Title: PPP2R2A – Serine/threonine-protein phosphatase 2A 55 kDa regulatory subunit B in Macaca mulatta

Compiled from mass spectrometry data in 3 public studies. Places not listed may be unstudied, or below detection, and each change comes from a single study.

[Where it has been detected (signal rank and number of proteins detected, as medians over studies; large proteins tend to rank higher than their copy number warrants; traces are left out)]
  superior temporal gyrus  rank 890 of 6000 (1 study)
  hippocampus  rank 970 of 5800 (1 study)
  frontal pole  rank 990 of 6000 (1 study)
  hypothalamus  rank 1100 of 6100 (1 study)
  pituitary gland  rank 1400 of 7200 (1 study)
  supramarginal gyrus  rank 1300 of 6200 (1 study)
  aortic arch  rank 1200 of 4800 (1 study)
  fallopian tube  rank 1400 of 6400 (1 study)
  thymus  rank 1500 of 6800 (1 study)
  carotid artery  rank 1200 of 4500 (1 study)
  lung  rank 1500 of 6200 (1 study)
  femoral artery  rank 1300 of 3500 (1 study)
  heart  rank 1300 of 3300 (1 study)
  dorsolateral prefrontal cortex  rank 740 of 1100 (1 study)
  uterus  rank 1600 of 4800 (1 study)
  spleen  rank 1900 of 6400 (1 study)
  entorhinal cortex  rank 850 of 1300 (1 study)
  ovary  rank 1600 of 4400 (1 study)
  kidney  rank 1900 of 5900 (1 study)
  adrenal gland  rank 2100 of 7100 (1 study)
  skin of back  rank 1900 of 5300 (1 study)
  skeletal muscle  rank 1200 of 2000 (1 study)
  duodenum  rank 2000 of 5900 (1 study)
  cecum  rank 2600 of 6500 (1 study)
  stomach  rank 2600 of 6600 (1 study)
  facial skin  rank 1900 of 3400 (1 study)
  femoral vein  rank 1900 of 3300 (1 study)
  ileocecum  rank 2500 of 5300 (1 study)
  thyroid gland  rank 2700 of 5000 (1 study)
  pancreas  rank 3100 of 5300 (1 study)

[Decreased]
  gestation day 135 vs day 110, in albumin-depleted amniotic fluid from pregnant rhesus macaques: 1.5x (n=7)